## Proteome of a laser-microdissected region (segment 2) of a human breast cancer section [1-302 of 2114]

A breast cancer section was first imaged for lipids by MALDI mass spectrometry imaging. Regions chosen from that image within the pathologist-delineated tumour area were then laser-microdissected, about 2000 cells at a time, and analysed by label-free LC-MS/MS. This page covers the second of three imaging-defined segments.

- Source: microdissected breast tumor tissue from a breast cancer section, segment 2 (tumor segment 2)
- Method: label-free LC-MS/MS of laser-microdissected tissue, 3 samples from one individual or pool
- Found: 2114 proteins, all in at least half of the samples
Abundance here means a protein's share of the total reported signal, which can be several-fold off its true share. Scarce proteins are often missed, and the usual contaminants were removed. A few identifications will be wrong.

rank,gene,accession,protein_name,abundance (%)
1,ALB,P02768,Albumin,5.3
2,ACTG1,P63261,"Actin, cytoplasmic 2",3.4
3,KRT8,P05787,"Keratin, type II cytoskeletal 8",3
4,KRT19,P08727,"Keratin, type I cytoskeletal 19",1.8
5,KRT18,P05783,"Keratin, type I cytoskeletal 18",1.3
6,COL6A3,P12111,Collagen alpha-3(VI) chain,1.2
7,H4C1,P62805,Histone H4,1.2
8,H2AC14/H2AC12/H2AJ/…,Q99878,Histone H2A type 1-J,1.2
9,GAPDH,P04406,Glyceraldehyde-3-phosphate dehydrogenase,1.2
10,HSP90AA1,P07900,Heat shock protein HSP 90-alpha,1.1
11,ALDOA,P04075,Fructose-bisphosphate aldolase A,1.1
12,POSTN,Q15063,Periostin,1
13,VIM,P08670,Vimentin,1
14,COL12A1,Q99715,Collagen alpha-1(XII) chain,0.99
15,MYH9,P35579,Myosin-9,0.92
16,TUBA1B,P68363,Tubulin alpha-1B chain,0.9
17,TUBB4B,P68371,Tubulin beta-4B chain,0.87
18,BGN,P21810,Biglycan,0.82
19,COL1A1,P02452,Collagen alpha-1(I) chain,0.82
20,HSPA1A/HSPA1B,P0DMV8,Heat shock 70 kDa protein 1A,0.73
21,LUM,P51884,Lumican,0.73
22,FLNA,P21333,Filamin-A,0.72
23,SERPINA1,P01009,Alpha-1-antitrypsin,0.67
24,COL1A2,P08123,Collagen alpha-2(I) chain,0.67
25,HSPB1,P04792,Heat shock protein beta-1,0.64
26,TF,P02787,Serotransferrin,0.63
27,HSPA8,P11142,Heat shock cognate 71 kDa protein,0.62
28,EEF1A1/EEF1A1P5,P68104,Elongation factor 1-alpha 1,0.59
29,H2BC14/H2BC15/H2BC9/…,Q99879,Histone H2B type 1-M,0.57
30,FN1,P02751,Fibronectin,0.54
31,PKM,P14618,Pyruvate kinase PKM,0.53
32,PLEC,Q15149,Plectin,0.52
33,ANXA2/ANXA2P2,P07355,Annexin A2,0.52
34,ACTN4,O43707,Alpha-actinin-4,0.51
35,HSP90AB1,P08238,Heat shock protein HSP 90-beta,0.47
36,DSP,P15924,Desmoplakin,0.46
37,HBB,P68871,Hemoglobin subunit beta,0.46
38,FLNB,O75369,Filamin-B,0.46
39,YWHAE,P62258,14-3-3 protein epsilon,0.45
40,LMNA,P02545,Prelamin-A/C,0.43
41,COL6A1,P12109,Collagen alpha-1(VI) chain,0.42
42,LDHA,P00338,L-lactate dehydrogenase A chain,0.39
43,DCN,P07585,Decorin,0.38
44,PDIA3,P30101,Protein disulfide-isomerase A3,0.38
45,YWHAZ,P63104,14-3-3 protein zeta/delta,0.37
46,HSPA5,P11021,Endoplasmic reticulum chaperone BiP,0.35
47,PRDX1,Q06830,Peroxiredoxin-1,0.34
48,ATP5F1B,P06576,"ATP synthase F(1) complex subunit beta, mitochondrial",0.34
49,CFL1,P23528,Cofilin-1,0.33
50,CLTC,Q00610,Clathrin heavy chain 1,0.33
51,COL6A2,P12110,Collagen alpha-2(VI) chain,0.33
52,FASN,P49327,Fatty acid synthase,0.33
53,ACTC1/ACTA1,P68032,"Actin, alpha cardiac muscle 1",0.32
54,HBA1,P69905,Hemoglobin subunit alpha,0.32
55,RPS27A/UBA52/UBB/…,P62979,Ubiquitin-ribosomal protein eS31 fusion protein,0.32
56,PGK1,P00558,Phosphoglycerate kinase 1,0.31
57,AHNAK,Q09666,Neuroblast differentiation-associated protein AHNAK,0.31
58,H3-3A,P84243,Histone H3.3,0.3
59,SPTBN1,Q01082,"Spectrin beta chain, non-erythrocytic 1",0.3
60,HNRNPA2B1,P22626,Heterogeneous nuclear ribonucleoproteins A2/B1,0.29
61,LAP3,P28838,Cytosol aminopeptidase,0.28
62,HNRNPK,P61978,Heterogeneous nuclear ribonucleoprotein K,0.28
63,C3,P01024,Complement C3,0.27
64,FBN1,P35555,Fibrillin-1,0.27
65,STAT1,P42224,Signal transducer and activator of transcription 1-alpha/beta,0.27
66,IGHG1,P01857,Immunoglobulin heavy constant gamma 1,0.27
67,HSP90B1,P14625,Endoplasmin,0.26
68,C4A,P0C0L4,Complement C4-A,0.26
69,TPM3,P06753,Tropomyosin alpha-3 chain,0.26
70,HSPA9,P38646,"Stress-70 protein, mitochondrial",0.25
71,ATP5F1A,P25705,"ATP synthase F(1) complex subunit alpha, mitochondrial",0.25
72,APOA1,P02647,Apolipoprotein A-I,0.25
73,EEF2,P13639,Elongation factor 2,0.24
74,HSD17B4,P51659,Peroxisomal multifunctional enzyme type 2,0.24
75,HSPD1,P10809,"60 kDa heat shock protein, mitochondrial",0.24
76,SYNE1,Q8NF91,Nesprin-1,0.24
77,COL14A1,Q05707,Collagen alpha-1(XIV) chain,0.23
78,ANXA6,P08133,Annexin A6,0.23
79,CTSD,P07339,Cathepsin D,0.23
80,IGHM,P01871,Immunoglobulin heavy constant mu,0.23
81,HP,P00738,Haptoglobin,0.22
82,PFN1,P07737,Profilin-1,0.22
83,NAT1,P18440,Arylamine N-acetyltransferase 1,0.22
84,VDAC1,P21796,Non-selective voltage-gated ion channel VDAC1,0.22
85,P0DOX7,P0DOX7,Immunoglobulin kappa light chain,0.22
86,P4HB,P07237,Protein disulfide-isomerase,0.22
87,TNC,P24821,Tenascin,0.22
88,TYMP,P19971,Thymidine phosphorylase,0.22
89,HNRNPM,P52272,Heterogeneous nuclear ribonucleoprotein M,0.21
90,NME2,P22392,Nucleoside diphosphate kinase B,0.21
91,MX1,P20591,Interferon-induced GTP-binding protein Mx1,0.21
92,EPPK1,P58107,Epiplakin,0.2
93,CNDP2,Q96KP4,Cytosolic non-specific dipeptidase,0.2
94,UGDH,O60701,UDP-glucose 6-dehydrogenase,0.2
95,CANX,P27824,Calnexin,0.2
96,GDI2,P50395,Rab GDP dissociation inhibitor beta,0.2
97,ACTN1,P12814,Alpha-actinin-1,0.19
98,IQGAP1,P46940,Ras GTPase-activating-like protein IQGAP1,0.18
99,KTN1,Q86UP2,Kinectin,0.18
100,MACROH2A1,O75367,Core histone macro-H2A.1,0.18
101,TLN1,Q9Y490,Talin-1,0.18
102,PRDX6,P30041,Peroxiredoxin-6,0.18
103,FKBP4,Q02790,Peptidyl-prolyl cis-trans isomerase FKBP4,0.18
104,DYNC1H1,Q14204,Cytoplasmic dynein 1 heavy chain 1,0.17
105,HNRNPU,Q00839,Heterogeneous nuclear ribonucleoprotein U,0.17
106,UBA1,P22314,Ubiquitin-like modifier-activating enzyme 1,0.17
107,ASAH1,Q13510,Acid ceramidase,0.17
108,VCL,P18206,Vinculin,0.17
109,VCP,P55072,Transitional endoplasmic reticulum ATPase,0.17
110,CCT3,P49368,T-complex protein 1 subunit gamma,0.16
111,TUBB2A/TUBB2B,Q13885,Tubulin beta-2A chain,0.16
112,RTTN,Q86VV8,Rotatin,0.16
113,MYL6,P60660,Myosin light polypeptide 6,0.16
114,PPIA,P62937,Peptidyl-prolyl cis-trans isomerase A,0.15
115,ANXA5,P08758,Annexin A5,0.15
116,IDH2,P48735,"Isocitrate dehydrogenase [NADP], mitochondrial",0.15
117,IFITM3,Q01628,Interferon-induced transmembrane protein 3,0.15
118,ITIH1,P19827,Inter-alpha-trypsin inhibitor heavy chain H1,0.14
119,PRDX2,P32119,Peroxiredoxin-2,0.14
120,FGB,P02675,Fibrinogen beta chain,0.14
121,H2BC21/H2BC3/H2BC17/…,Q16778,Histone H2B type 2-E,0.14
122,WDR1,O75083,WD repeat-containing protein 1,0.13
123,IGHG3,P01860,Immunoglobulin heavy constant gamma 3,0.13
124,HNRNPA3,P51991,Heterogeneous nuclear ribonucleoprotein A3,0.13
125,PSME1,Q06323,Proteasome activator complex subunit 1,0.13
126,TUBB,P07437,Tubulin beta chain,0.13
127,GSN,P06396,Gelsolin,0.13
128,NCL,P19338,Nucleolin,0.13
129,CCT2,P78371,T-complex protein 1 subunit beta,0.13
130,CCT8,P50990,T-complex protein 1 subunit theta,0.13
131,YWHAH,Q04917,14-3-3 protein eta,0.12
132,SORD,Q00796,Sorbitol dehydrogenase,0.12
133,JUP,P14923,Junction plakoglobin,0.12
134,TRIM28,Q13263,Transcription intermediary factor 1-beta,0.12
135,OGN,P20774,Mimecan,0.12
136,HNRNPC/HNRNPCL4/HNRNPCL3/…,P07910,Heterogeneous nuclear ribonucleoproteins C1/C2,0.12
137,DSTN,P60981,Destrin,0.12
138,YWHAB,P31946,14-3-3 protein beta/alpha,0.12
139,ALDOC,P09972,Fructose-bisphosphate aldolase C,0.12
140,CYB5A,P00167,Cytochrome b5,0.12
141,GPI,P06744,Glucose-6-phosphate isomerase,0.12
142,MVP,Q14764,Major vault protein,0.12
143,HNRNPA1/HNRNPA1L2,P09651,Heterogeneous nuclear ribonucleoprotein A1,0.12
144,HADHA,P40939,"Trifunctional enzyme subunit alpha, mitochondrial",0.12
145,CAPG,P40121,Macrophage-capping protein,0.12
146,GANAB,Q14697,Neutral alpha-glucosidase AB,0.12
147,TKT,P29401,Transketolase,0.12
148,HLA-A,P04439,"HLA class I histocompatibility antigen, A alpha chain",0.11
149,PCBP1,Q15365,Poly(rC)-binding protein 1,0.11
150,AGR3,Q8TD06,Anterior gradient protein 3,0.11
151,HSPE1,P61604,"10 kDa heat shock protein, mitochondrial",0.11
152,APOO,Q9BUR5,MICOS complex subunit MIC26,0.11
153,HOOK1,Q9UJC3,Protein Hook homolog 1,0.11
154,RACK1,P63244,Small ribosomal subunit protein RACK1,0.11
155,ILF3,Q12906,Interleukin enhancer-binding factor 3,0.11
156,COL3A1,P02461,Collagen alpha-1(III) chain,0.11
157,RPS4X,P62701,"Small ribosomal subunit protein eS4, X isoform",0.11
158,MDH2,P40926,"Malate dehydrogenase, mitochondrial",0.11
159,PPP2R1A,P30153,Serine/threonine-protein phosphatase 2A 65 kDa regulatory subunit A alpha isoform,0.11
160,RPL4,P36578,Large ribosomal subunit protein uL4,0.1
161,SH3BGRL,O75368,Adapter SH3BGRL,0.1
162,MSN,P26038,Moesin,0.1
163,FGG,P02679,Fibrinogen gamma chain,0.1
164,CALR,P27797,Calreticulin,0.1
165,CAP1,Q01518,Adenylyl cyclase-associated protein 1,0.1
166,SQOR,Q9Y6N5,"Sulfide:quinone oxidoreductase, mitochondrial",0.1
167,THBS1,P07996,Thrombospondin-1,0.1
168,TAGLN2,P37802,Transgelin-2,0.099
169,PYGB,P11216,"Glycogen phosphorylase, brain form",0.099
170,CCT4,P50991,T-complex protein 1 subunit delta,0.098
171,ACADSB,P45954,"Short/branched chain specific acyl-CoA dehydrogenase, mitochondrial",0.097
172,HK1,P19367,Hexokinase-1,0.097
173,TALDO1,P37837,Transaldolase,0.097
174,IFIT1,P09914,Antiviral innate immune response effector IFIT1,0.096
175,CRABP2,P29373,Cellular retinoic acid-binding protein 2,0.096
176,TGM2,P21980,Protein-glutamine gamma-glutamyltransferase 2,0.095
177,HNRNPH1,P31943,Heterogeneous nuclear ribonucleoprotein H,0.094
178,STIP1,P31948,Stress-induced-phosphoprotein 1,0.094
179,OCIAD1,Q9NX40,OCIA domain-containing protein 1,0.093
180,XIRP2,A4UGR9,Xin actin-binding repeat-containing protein 2,0.093
181,PRELP,P51888,Prolargin,0.093
182,EIF4A1,P60842,Eukaryotic initiation factor 4A-I,0.092
183,RPS3,P23396,Small ribosomal subunit protein uS3,0.092
184,DDX17,Q92841,Probable ATP-dependent RNA helicase DDX17,0.092
185,ENO1,P06733,Alpha-enolase,0.091
186,RPL7A,P62424,Large ribosomal subunit protein eL8,0.091
187,COPA,P53621,Coatomer subunit alpha,0.091
188,LMNB1,P20700,Lamin-B1,0.091
189,TPI1,P60174,Triosephosphate isomerase,0.091
190,NUMA1,Q14980,Nuclear mitotic apparatus protein 1,0.09
191,MCCC2,Q9HCC0,"Methylcrotonoyl-CoA carboxylase beta chain, mitochondrial",0.09
192,CCT5,P48643,T-complex protein 1 subunit epsilon,0.089
193,S100A9,P06702,Protein S100-A9,0.089
194,GMFG,O60234,Glia maturation factor gamma,0.089
195,MATR3,P43243,Matrin-3,0.088
196,DHX9,Q08211,ATP-dependent RNA helicase A,0.088
197,LGALS3BP,Q08380,Galectin-3-binding protein,0.088
198,MYO6,Q9UM54,Unconventional myosin-VI,0.088
199,ARMT1,Q9H993,Damage-control phosphatase ARMT1,0.088
200,PRKDC,P78527,DNA-dependent protein kinase catalytic subunit,0.088
201,ATIC,P31939,Bifunctional purine biosynthesis protein ATIC,0.088
202,PABPC1,P11940,Polyadenylate-binding protein 1,0.086
203,NPM1,P06748,Nucleophosmin,0.086
204,IGHG2,P01859,Immunoglobulin heavy constant gamma 2,0.086
205,GLUD1/GLUD2,P00367,"Glutamate dehydrogenase 1, mitochondrial",0.085
206,OAS3,Q9Y6K5,2'-5'-oligoadenylate synthase 3,0.085
207,SERPINH1,P50454,Serpin H1,0.085
208,PSAP,P07602,Prosaposin,0.084
209,TCP1,P17987,T-complex protein 1 subunit alpha,0.084
210,EPRS1,P07814,Bifunctional glutamate/proline--tRNA ligase,0.084
211,RPSA,P08865,Small ribosomal subunit protein uS2,0.084
212,LCP1,P13796,Plastin-2,0.083
213,PSME2,Q9UL46,Proteasome activator complex subunit 2,0.081
214,CLIC1,O00299,Chloride intracellular channel protein 1,0.081
215,RNH1,P13489,Ribonuclease inhibitor,0.081
216,CRIP1,P50238,Cysteine-rich protein 1,0.081
217,ITIH2,P19823,Inter-alpha-trypsin inhibitor heavy chain H2,0.08
218,CAND1,Q86VP6,Cullin-associated NEDD8-dissociated protein 1,0.08
219,ALDH9A1,P49189,4-trimethylaminobutyraldehyde dehydrogenase,0.079
220,CAPNS1,P04632,Calpain small subunit 1,0.079
221,SET/SETSIP,Q01105,Protein SET,0.078
222,ACTR3,P61158,Actin-related protein 3,0.078
223,TGFBI,Q15582,Transforming growth factor-beta-induced protein ig-h3,0.078
224,MDH1,P40925,"Malate dehydrogenase, cytoplasmic",0.077
225,S100A8,P05109,Protein S100-A8,0.077
226,HSPA4,P34932,Heat shock 70 kDa protein 4,0.077
227,RARS1,P54136,"Arginine--tRNA ligase, cytoplasmic",0.077
228,PPIB,P23284,Peptidyl-prolyl cis-trans isomerase B,0.077
229,IGLC3/IGLC2/IGLC6,P0DOY3,Immunoglobulin lambda constant 3,0.077
230,SERPINA3,P01011,Alpha-1-antichymotrypsin,0.077
231,VCAN,P13611,Versican core protein,0.077
232,SELENBP1,Q13228,Methanethiol oxidase,0.076
233,ISG15,P05161,Ubiquitin-like protein ISG15,0.076
234,DDX39B,Q13838,Spliceosome RNA helicase DDX39B,0.076
235,RNF213,Q63HN8,E3 ubiquitin-protein ligase RNF213,0.076
236,AHCY,P23526,Adenosylhomocysteinase,0.076
237,HLA-C,P10321,"HLA class I histocompatibility antigen, C alpha chain",0.075
238,CTNNA1,P35221,Catenin alpha-1,0.075
239,PHB1,P35232,Prohibitin 1,0.074
240,PARP1,P09874,Poly [ADP-ribose] polymerase 1,0.074
241,SLC25A5,P05141,ADP/ATP translocase 2,0.074
242,HNRNPR,O43390,Heterogeneous nuclear ribonucleoprotein R,0.074
243,PTBP1,P26599,Polypyrimidine tract-binding protein 1,0.074
244,A2M,P01023,Alpha-2-macroglobulin,0.074
245,PHB2,Q99623,Prohibitin-2,0.074
246,RPL5,P46777,Large ribosomal subunit protein uL18,0.073
247,EEF1G,P26641,Elongation factor 1-gamma,0.073
248,PRDX5,P30044,"Peroxiredoxin-5, mitochondrial",0.072
249,PEBP1,P30086,Phosphatidylethanolamine-binding protein 1,0.072
250,MGST1,P10620,Microsomal glutathione S-transferase 1,0.071
251,RNPEP,Q9H4A4,Aminopeptidase B,0.071
252,HPX,P02790,Hemopexin,0.071
253,PRKCSH,P14314,Glucosidase 2 subunit beta,0.071
254,PDIA6,Q15084,Protein disulfide-isomerase A6,0.071
255,NAGK,Q9UJ70,N-acetyl-D-glucosamine kinase,0.071
256,CFB,P00751,Complement factor B,0.07
257,CCT6A,P40227,T-complex protein 1 subunit zeta,0.07
258,RPLP0/RPLP0P6,P05388,Large ribosomal subunit protein uL10,0.07
259,BLVRB,P30043,Flavin reductase (NADPH),0.07
260,CROCC,Q5TZA2,Rootletin,0.07
261,VDAC3,Q9Y277,Non-selective voltage-gated ion channel VDAC3,0.07
262,XRCC6,P12956,X-ray repair cross-complementing protein 6,0.069
263,RPLP2,P05387,Large ribosomal subunit protein P2,0.069
264,VDAC2,P45880,Non-selective voltage-gated ion channel VDAC2,0.069
265,CYB5R1,Q9UHQ9,NADH-cytochrome b5 reductase 1,0.068
266,LGALS1,P09382,Galectin-1,0.068
267,APOB,P04114,Apolipoprotein B-100,0.068
268,EZR,P15311,Ezrin,0.068
269,CCT7,Q99832,T-complex protein 1 subunit eta,0.068
270,FBP1,P09467,"Fructose-1,6-bisphosphatase 1",0.068
271,HNRNPD,Q14103,Heterogeneous nuclear ribonucleoprotein D0,0.067
272,PDIA4,P13667,Protein disulfide-isomerase A4,0.067
273,RPS18,P62269,Small ribosomal subunit protein uS13,0.067
274,ANXA1,P04083,Annexin A1,0.066
275,HNRNPL,P14866,Heterogeneous nuclear ribonucleoprotein L,0.066
276,PA2G4,Q9UQ80,Proliferation-associated protein 2G4,0.066
277,YWHAQ,P27348,14-3-3 protein theta,0.065
278,ASPN,Q9BXN1,Asporin,0.065
279,SFPQ,P23246,"Splicing factor, proline- and glutamine-rich",0.065
280,RPS3A,P61247,Small ribosomal subunit protein eS1,0.065
281,PDCD6IP,Q8WUM4,Programmed cell death 6-interacting protein,0.065
282,RPN1,P04843,Dolichyl-diphosphooligosaccharide--protein glycosyltransferase subunit 1,0.064
283,RIGI,O95786,Antiviral innate immune response receptor RIG-I,0.064
284,EEF1D,P29692,Elongation factor 1-delta,0.064
285,RRBP1,Q9P2E9,Ribosome-binding protein 1,0.064
286,APMAP,Q9HDC9,Adipocyte plasma membrane-associated protein,0.063
287,ARPC2,O15144,Actin-related protein 2/3 complex subunit 2,0.063
288,PARP10,Q53GL7,Protein mono-ADP-ribosyltransferase PARP10,0.063
289,CAPN1,P07384,Calpain-1 catalytic subunit,0.063
290,NONO,Q15233,Non-POU domain-containing octamer-binding protein,0.063
291,CS,O75390,"Citrate synthase, mitochondrial",0.062
292,RAB1A,P62820,Ras-related protein Rab-1A,0.062
293,TUFM,P49411,"Elongation factor Tu, mitochondrial",0.062
294,PGAM1,P18669,Phosphoglycerate mutase 1,0.062
295,AKR1A1,P14550,Aldo-keto reductase family 1 member A1,0.061
296,RAB6A,P20340,Ras-related protein Rab-6A,0.061
297,TMED9,Q9BVK6,Transmembrane emp24 domain-containing protein 9,0.061
298,DGAT1,O75907,Diacylglycerol O-acyltransferase 1,0.061
299,FGA,P02671,Fibrinogen alpha chain,0.061
300,RPS8,P62241,Small ribosomal subunit protein eS8,0.061
301,MIF,P14174,Macrophage migration inhibitory factor,0.06
302,NNT,Q13423,"NAD(P) transhydrogenase, mitochondrial",0.06

Epithelial keratins 8, 18 and 19 rank high alongside histones, glycolytic enzymes and stromal matrix proteins such as collagens VI, XII and I, periostin, biglycan and lumican. Albumin, transferrin and alpha-1-antitrypsin reflect plasma held in the tissue rather than tumour-cell synthesis. The three replicates are subregions of the same section from a single patient, not separate individuals.